## IMMT, MICOS complex subunit MIC60 in Equus caballus [F6R6Y0]

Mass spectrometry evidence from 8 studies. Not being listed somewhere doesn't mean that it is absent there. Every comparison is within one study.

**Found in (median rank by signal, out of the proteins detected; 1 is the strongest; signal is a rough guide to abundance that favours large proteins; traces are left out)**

right ventricle; rank 44 of 4600 (1 study)
left atrium; rank 170 of 3100 (3 studies, 58 to 640)
left ventricle; rank 310 of 3600 (2 studies, 36 to 590)
right atrium; rank 360 of 3900 (2 studies, 55 to 660)
yolk sac fluid; rank 210 of 660 (1 study)
dental pulp; rank 320 of 880 (1 study)
myofibroblasts; rank 820 of 3200 (1 study)
superficial digital flexor tendon; rank 1100 of 4600 (1 study)
deep digital flexor tendon; rank 1100 of 3900 (1 study)
common digital extensor tendon; rank 1100 of 3800 (1 study)
articular cartilage; rank 990 of 3000 (1 study)